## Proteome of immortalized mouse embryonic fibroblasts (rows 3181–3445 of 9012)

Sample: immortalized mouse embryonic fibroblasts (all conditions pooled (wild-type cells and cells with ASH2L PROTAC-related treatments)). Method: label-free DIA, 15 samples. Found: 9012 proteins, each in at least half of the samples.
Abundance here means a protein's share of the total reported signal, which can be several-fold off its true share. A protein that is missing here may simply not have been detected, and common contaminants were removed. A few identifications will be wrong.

Rank	Gene name	Protein	Share (ppm)	Detected in
3181	9930111J21Rik1	RIKEN cDNA 9930111J21 gene 1	31	15/15
3182	Mapkapk2	MAP kinase-activated protein kinase 2	31	15/15
3183	Lactb	Serine beta-lactamase-like protein LACTB, mitochondrial	31	15/15
3184	Pex6	Peroxisomal ATPase PEX6	31	15/15
3185	Ubtf	Nucleolar transcription factor 1	31	15/15
3186	Ppil3	Peptidyl-prolyl cis-trans isomerase-like 3	31	15/15
3187	Hip1	Huntingtin-interacting protein 1	31	15/15
3188	Noc2l	Nucleolar complex protein 2 homolog	31	15/15
3189	Elp2	Elongator complex protein 2	31	15/15
3190	Stom	Stomatin	31	15/15
3191	Dhx36	ATP-dependent DNA/RNA helicase DHX36	31	15/15
3192	Lbh	Protein LBH	31	15/15
3193	Wdr82	WD repeat-containing protein 82	31	15/15
3194	Agpat3	1-acyl-sn-glycerol-3-phosphate acyltransferase gamma	31	15/15
3195	Gfm2	Ribosome-releasing factor 2, mitochondrial	31	15/15
3196	Uros	Uroporphyrinogen-III synthase	31	15/15
3197	Vps25	Vacuolar protein-sorting-associated protein 25	31	15/15
3198	Mrfap1	MORF4 family-associated protein 1	31	15/15
3199	Q9D937	Uncharacterized protein C11orf98 homolog	31	15/15
3200	Mrps16	Small ribosomal subunit protein bS16m	31	15/15
3201	Prkcd	Protein kinase C delta type	31	15/15
3202	Myo9a	Unconventional myosin-IXa	31	15/15
3203	Mrps17	Small ribosomal subunit protein uS17m	31	15/15
3204	Lemd3	Inner nuclear membrane protein Man1	31	15/15
3205	Slc38a2	Sodium-coupled neutral amino acid symporter 2	31	15/15
3206	Pdzd8	PDZ domain-containing protein 8	31	15/15
3207	Cep20	Centrosomal protein 20	30	15/15
3208	Pcca	Propionyl-CoA carboxylase alpha chain, mitochondrial	30	15/15
3209	Daam1	Disheveled-associated activator of morphogenesis 1	30	15/15
3210	Mapk14	Mitogen-activated protein kinase 14	30	15/15
3211	Kif13b	Kinesin family member 13B	30	15/15
3212	Cog3	Conserved oligomeric Golgi complex subunit 3	30	15/15
3213	Fam91a1	Protein FAM91A1	30	15/15
3214	Acox3	Peroxisomal acyl-coenzyme A oxidase 3	30	15/15
3215	Prmt6	Protein arginine N-methyltransferase 6	30	15/15
3216	Trim47	E3 ubiquitin-protein ligase TRIM47	30	15/15
3217	Rbbp9	Serine hydrolase RBBP9	30	15/15
3218	Myh11	Myosin-11	30	15/15
3219	Mri1	Methylthioribose-1-phosphate isomerase	30	15/15
3220	Ncapd2	Condensin complex subunit 1	30	15/15
3221	Parvb	Beta-parvin	30	15/15
3222	Rusf1	RUS family member 1	30	15/15
3223	N4bp2l2	NEDD4-binding protein 2-like 2	30	15/15
3224	Lims2	LIM and senescent cell antigen-like-containing domain protein 2	30	15/15
3225	Ocrl	Inositol polyphosphate 5-phosphatase OCRL	30	15/15
3226	Pes1	Pescadillo homolog	30	15/15
3227	Myo9b	Unconventional myosin-IXb	30	15/15
3228	Ift81	Intraflagellar transport protein 81 homolog	30	15/15
3229	Ik	Protein Red	30	15/15
3230	Ube2e2	Ubiquitin-conjugating enzyme E2 E2	30	15/15
3231	Mms22l	Protein MMS22-like	30	15/15
3232	Spats2l	SPATS2-like protein	30	15/15
3233	Nup153	Nuclear pore complex protein Nup153	30	15/15
3234	Mrpl40	Large ribosomal subunit protein mL40	30	15/15
3235	Cdkn2aipnl	CDKN2AIP N-terminal-like protein	30	15/15
3236	Ssc5d	Soluble scavenger receptor cysteine-rich domain-containing protein SSC5D	30	15/15
3237	Eri3	ERI1 exoribonuclease 3	30	15/15
3238	Hira	Protein HIRA	30	15/15
3239	Ccnd1	G1/S-specific cyclin-D1	30	15/15
3240	Gpx1	Glutathione peroxidase 1	30	15/15
3241	Wdr3	WD repeat-containing protein 3	30	15/15
3242	Nup37	Nucleoporin Nup37	30	15/15
3243	Rpf1	Ribosome production factor 1	30	15/15
3244	Pla2g6	85/88 kDa calcium-independent phospholipase A2	30	15/15
3245	Pkd1	Polycystin-1	30	15/15
3246	Nup35	Nucleoporin NUP35	30	15/15
3247	Rhot1	Mitochondrial Rho GTPase 1	30	15/15
3248	Cog1	Conserved oligomeric Golgi complex subunit 1	30	15/15
3249	Arhgef19	Rho guanine nucleotide exchange factor 19	30	15/15
3250	Pip4k2c	Phosphatidylinositol 5-phosphate 4-kinase type-2 gamma	30	15/15
3251	Ufsp2	Ufm1-specific protease 2	30	15/15
3252	Prrc2a	Protein PRRC2A	30	15/15
3253	Utp3	Something about silencing protein 10	30	15/15
3254	Fbxl17	F-box/LRR-repeat protein 17	30	15/15
3255	Myo7a	Unconventional myosin-VIIa	30	15/15
3256	Mindy3	Ubiquitin carboxyl-terminal hydrolase MINDY-3	30	15/15
3257	F3	Tissue factor	30	15/15
3258	Tle1	Transducin-like enhancer protein 1	30	15/15
3259	Tom1l1	TOM1-like protein 1	30	15/15
3260	Specc1	Cytospin-B	30	15/15
3261	Fam50a	Protein FAM50A	30	15/15
3262	Mrps6	Small ribosomal subunit protein bS6m	30	15/15
3263	Aldh4a1	Delta-1-pyrroline-5-carboxylate dehydrogenase, mitochondrial	30	15/15
3264	Dpcd	Protein DPCD	30	15/15
3265	Ltn1	E3 ubiquitin-protein ligase listerin	30	15/15
3266	Rabggtb	Geranylgeranyl transferase type-2 subunit beta	30	15/15
3267	Hspbp1	Hsp70-binding protein 1	30	15/15
3268	Igfbp7	Insulin-like growth factor-binding protein 7	30	15/15
3269	Melk	Maternal embryonic leucine zipper kinase	30	15/15
3270	Ddx50	ATP-dependent RNA helicase DDX50	30	15/15
3271	Rnf7	RING-box protein 2	30	15/15
3272	Naxd	ATP-dependent (S)-NAD(P)H-hydrate dehydratase	30	15/15
3273	Bcar1	Breast cancer anti-estrogen resistance protein 1	30	15/15
3274	Itpr2	Inositol 1,4,5-trisphosphate-gated calcium channel ITPR2	30	15/15
3275	Gopc	Golgi-associated PDZ and coiled-coil motif-containing protein	30	15/15
3276	Phc3	Polyhomeotic-like protein 3	30	15/15
3277	Dnajc11	DnaJ homolog subfamily C member 11	30	15/15
3278	Fgd3	FYVE, RhoGEF and PH domain-containing protein 3	30	15/15
3279	Hs1bp3	HCLS1-binding protein 3	30	15/15
3280	Ntmt1	N-terminal Xaa-Pro-Lys N-methyltransferase 1	30	15/15
3281	Hspbap1	HSPB1-associated protein 1	30	15/15
3282	Dennd10	DENN domain-containing protein 10	30	15/15
3283	Gpc4	Glypican-4	29	15/15
3284	Jcad	Junctional cadherin 5-associated protein	29	15/15
3285	F11r	Junctional adhesion molecule A	29	15/15
3286	Trappc12	Trafficking protein particle complex subunit 12	29	15/15
3287	Stat6	Signal transducer and transcription activator 6	29	15/15
3288	Mtnd5	NADH-ubiquinone oxidoreductase chain 5	29	15/15
3289	Cdk12	Cyclin-dependent kinase 12	29	15/15
3290	Plcb4	1-phosphatidylinositol 4,5-bisphosphate phosphodiesterase	29	15/15
3291	Nrk	Nik-related protein kinase	29	15/15
3292	Amotl2	Angiomotin-like protein 2	29	15/15
3293	Cpt2	Carnitine O-palmitoyltransferase 2, mitochondrial	29	15/15
3294	Mical1	[F-actin]-monooxygenase MICAL1	29	15/15
3295	Cpd	Carboxypeptidase D	29	15/15
3296	Gas2	Growth arrest-specific protein 2	29	15/15
3297	Lpar1	Lysophosphatidic acid receptor 1	29	15/15
3298	Pop1	Processing of 1, ribonuclease P/MRP family, (S. cerevisiae)	29	15/15
3299	Rbm28	RNA-binding protein 28	29	15/15
3300	Clcc1	Chloride channel CLIC-like protein 1	29	15/15
3301	Mycbp2	E3 ubiquitin-protein ligase MYCBP2	29	15/15
3302	Atad2	ATPase family AAA domain-containing protein 2	29	15/15
3303	Ipo11	Importin-11	29	15/15
3304	Hmbs	Porphobilinogen deaminase	29	15/15
3305	Adcy6	Adenylate cyclase type 6	29	15/15
3306	Ppp2r1b	Serine/threonine-protein phosphatase 2A 65 kDa regulatory subunit A beta isoform	29	15/15
3307	Arln	Sarcoplasmic/endoplasmic reticulum calcium ATPase regulator ARLN	29	15/15
3308	Fgd1	FYVE, RhoGEF and PH domain-containing protein 1	29	15/15
3309	Magi1	Membrane-associated guanylate kinase, WW and PDZ domain-containing protein 1	29	15/15
3310	Fnbp1l	Formin-binding protein 1-like	29	15/15
3311	Tcirg1	V-type proton ATPase subunit a	29	15/15
3312	Kif13a	Kinesin-like protein KIF13A	29	15/15
3313	Arih2	E3 ubiquitin-protein ligase ARIH2	29	15/15
3314	Gipc1	PDZ domain-containing protein GIPC1	29	15/15
3315	Ifrd1	Interferon-related developmental regulator 1	29	15/15
3316	Rexo4	RNA exonuclease 4	29	15/15
3317	Grcc10	Protein C10	29	15/15
3318	Usp39	Ubiquitin carboxyl-terminal hydrolase 39	29	15/15
3319	Nck1	SH2/SH3 adapter protein Nck1	29	15/15
3320	Luzp1	Leucine zipper protein 1	29	15/15
3321	Eipr1	EARP and GARP complex-interacting protein 1	29	15/15
3322	Akap13	A-kinase anchor protein 13	29	15/15
3323	Neurl4	Neuralized-like protein 4	29	15/15
3324	Atp13a3	Polyamine-transporting ATPase 13A3	29	15/15
3325	Ccar2	Cell cycle and apoptosis regulator protein 2	29	15/15
3326	Synm	Synemin	29	15/15
3327	Noa1	Nitric oxide-associated protein 1	29	15/15
3328	Ano6	Anoctamin-6	29	15/15
3329	Trappc4	Trafficking protein particle complex subunit 4	29	15/15
3330	Tlk2	Serine/threonine-protein kinase tousled-like 2	29	15/15
3331	Poglut1	Protein O-glucosyltransferase 1	28	15/15
3332	Eml4	Echinoderm microtubule-associated protein-like 4	28	15/15
3333	Golga3	Golgin subfamily A member 3	28	15/15
3334	Rbm5	RNA-binding protein 5	28	15/15
3335	Pnn	Pinin	28	15/15
3336	Pals1	Protein PALS1	28	15/15
3337	Nudt9	ADP-ribose pyrophosphatase, mitochondrial	28	15/15
3338	Ilkap	Integrin-linked kinase-associated serine/threonine phosphatase 2C	28	15/15
3339	Nfic	Nuclear factor 1 C-type	28	15/15
3340	Carmil1	F-actin-uncapping protein LRRC16A	28	15/15
3341	Kdm5c	Lysine-specific demethylase 5C	28	15/15
3342	Nmd3	60S ribosomal export protein NMD3	28	15/15
3343	Rpp30	Ribonuclease P protein subunit p30	28	15/15
3344	Tmem9	Proton-transporting V-type ATPase complex assembly regulator TMEM9	28	15/15
3345	Gtf2f2	General transcription factor IIF subunit 2	28	15/15
3346	Antkmt	Adenine nucleotide translocase lysine N-methyltransferase	28	15/15
3347	Frmd4a	FERM domain-containing protein 4A	28	15/15
3348	Wnk1	Serine/threonine-protein kinase WNK1	28	15/15
3349	Hsd17b11	Estradiol 17-beta-dehydrogenase 11	28	15/15
3350	Paip2	Polyadenylate-binding protein-interacting protein 2	28	15/15
3351	Htatsf1	17S U2 SnRNP complex component HTATSF1	28	15/15
3352	Gnl3	Guanine nucleotide-binding protein-like 3	28	15/15
3353	Raf1	RAF proto-oncogene serine/threonine-protein kinase	28	15/15
3354	Tars3	Threonine--tRNA ligase 2, cytoplasmic	28	15/15
3355	Psmf1	Proteasome inhibitor PI31 subunit	28	15/15
3356	Uhrf1	E3 ubiquitin-protein ligase UHRF1	28	15/15
3357	Nrde2	Nuclear exosome regulator NRDE2	28	15/15
3358	Rad23a	UV excision repair protein RAD23 homolog A	28	15/15
3359	Rnd3	Rho-related GTP-binding protein RhoE	28	15/15
3360	Ltbp2	Latent-transforming growth factor beta-binding protein 2	28	15/15
3361	Arl14ep	ARL14 effector protein	28	15/15
3362	Cept1	Choline/ethanolaminephosphotransferase 1	28	15/15
3363	Noc4l	Nucleolar complex protein 4 homolog	28	15/15
3364	Ndufb9	NADH dehydrogenase [ubiquinone] 1 beta subcomplex subunit 9	28	15/15
3365	Apool	MICOS complex subunit Mic27	28	15/15
3366	Dnajb12	DnaJ homolog subfamily B member 12	28	15/15
3367	Guk1	Guanylate kinase	28	15/15
3368	Cep135	Centrosomal protein of 135 kDa	28	15/15
3369	Trip12	E3 ubiquitin-protein ligase TRIP12	28	15/15
3370	Mettl1	tRNA (guanine-N(7)-)-methyltransferase	28	15/15
3371	Rtf1	RNA polymerase-associated protein RTF1 homolog	28	15/15
3372	Myo10	Unconventional myosin-X	28	15/15
3373	Arhgef7	Rho guanine nucleotide exchange factor 7	28	15/15
3374	Ube2o	(E3-independent) E2 ubiquitin-conjugating enzyme UBE2O	28	15/15
3375	Acyp1	Acylphosphatase-1	28	15/15
3376	Kif1c	Kinesin-like protein KIF1C	28	15/15
3377	Nol8	Nucleolar protein 8	28	15/15
3378	Vmp1	Vacuole membrane protein 1	28	15/15
3379	Gabpa	GA-binding protein alpha chain	28	15/15
3380	Fnta	Protein farnesyltransferase/geranylgeranyltransferase type-1 subunit alpha	28	15/15
3381	Casc3	Protein CASC3	28	15/15
3382	Ppig	Peptidyl-prolyl cis-trans isomerase G	28	15/15
3383	Zdhhc13	Palmitoyltransferase ZDHHC13	28	15/15
3384	Scaf8	SR-related and CTD-associated factor 8	28	15/15
3385	Mrps2	Small ribosomal subunit protein uS2m	28	15/15
3386	Zpr1	Zinc finger protein ZPR1	28	15/15
3387	Micu3	Calcium uptake protein 3, mitochondrial	28	15/15
3388	Usp32	Ubiquitin carboxyl-terminal hydrolase 32	28	15/15
3389	Hycc1	Hyccin	28	15/15
3390	Heatr3	HEAT repeat-containing protein 3	28	15/15
3391	Cacna2d1	Voltage-dependent calcium channel subunit alpha-2/delta-1	27	15/15
3392	Cd2ap	CD2-associated protein	27	15/15
3393	Nop16	Nucleolar protein 16	27	15/15
3394	Specc1l	Cytospin-A	27	15/15
3395	Ube2c	Ubiquitin-conjugating enzyme E2 C	27	15/15
3396	Msi1	RNA-binding protein Musashi homolog 1	27	15/15
3397	Cln8	Protein CLN8	27	13/15
3398	Nt5c2	Cytosolic purine 5'-nucleotidase	27	15/15
3399	Vps18	Vacuolar protein sorting-associated protein 18 homolog	27	15/15
3400	Sptlc2	Serine palmitoyltransferase 2	27	15/15
3401	Ndufb2	NADH dehydrogenase [ubiquinone] 1 beta subcomplex subunit 2, mitochondrial	27	15/15
3402	Xrcc1	DNA repair protein XRCC1	27	15/15
3403	Dr1	Protein Dr1	27	15/15
3404	Exosc8	Exosome complex component RRP43	27	15/15
3405	Ascc1	Activating signal cointegrator 1 complex subunit 1	27	15/15
3406	Nceh1	Neutral cholesterol ester hydrolase 1	27	15/15
3407	Nub1	NEDD8 ultimate buster 1	27	15/15
3408	Ctnna2	Catenin alpha-2	27	11/15
3409	Rbm47	RNA-binding protein 47	27	15/15
3410	Micu2	Calcium uptake protein 2, mitochondrial	27	15/15
3411	Pmm1	Phosphomannomutase 1	27	15/15
3412	Commd2	COMM domain-containing protein 2	27	15/15
3413	Tatdn1	Deoxyribonuclease TATDN1	27	15/15
3414	Hikeshi	Protein Hikeshi	27	15/15
3415	Inpp4a	Inositol polyphosphate-4-phosphatase type I A	27	15/15
3416	Pld1	Phospholipase D1	27	15/15
3417	Gtf2f1	General transcription factor IIF subunit 1	27	15/15
3418	Ifi211	Interferon-activable protein 211	27	15/15
3419	Strn	Striatin	27	15/15
3420	Parn	Poly(A)-specific ribonuclease PARN	27	15/15
3421	Tigar	Fructose-2,6-bisphosphatase TIGAR	27	15/15
3422	Gamt	Guanidinoacetate N-methyltransferase	27	15/15
3423	Agfg1	Arf-GAP domain and FG repeat-containing protein 1	27	15/15
3424	Fam53c	Protein FAM53C	27	15/15
3425	Rpl7l1	Large ribosomal subunit protein uL30-like 1	27	15/15
3426	Gtf2h4	General transcription factor IIH subunit 4	27	15/15
3427	Ncapg	Non-SMC condensin I complex, subunit G	27	15/15
3428	Dicer1	Endoribonuclease Dicer	27	15/15
3429	Kif20b	Kinesin-like protein KIF20B	27	15/15
3430	Med14	Mediator of RNA polymerase II transcription subunit 14	27	15/15
3431	Erbin	Erbin	27	15/15
3432	Adam9	Disintegrin and metalloproteinase domain-containing protein 9	27	15/15
3433	Mapre3	Microtubule-associated protein RP/EB family member 3	27	15/15
3434	Cit	Citron Rho-interacting kinase	27	15/15
3435	Thoc3	THO complex subunit 3	27	15/15
3436	Rin1	Ras and Rab interactor 1	27	15/15
3437	Cybc1	Cytochrome b-245 chaperone 1	27	15/15
3438	Nhlrc2	NHL repeat-containing protein 2	27	15/15
3439	Usp33	Ubiquitin carboxyl-terminal hydrolase 33	27	15/15
3440	Smad2	Mothers against decapentaplegic homolog 2	27	15/15
3441	Wdr11	WD repeat-containing protein 11	27	15/15
3442	Nup85	Nuclear pore complex protein Nup85	27	15/15
3443	Trappc1	Trafficking protein particle complex subunit 1	27	15/15
3444	Rnaseh2c	Ribonuclease H2 subunit C	27	15/15
3445	Efnb1	Ephrin-B1	27	15/15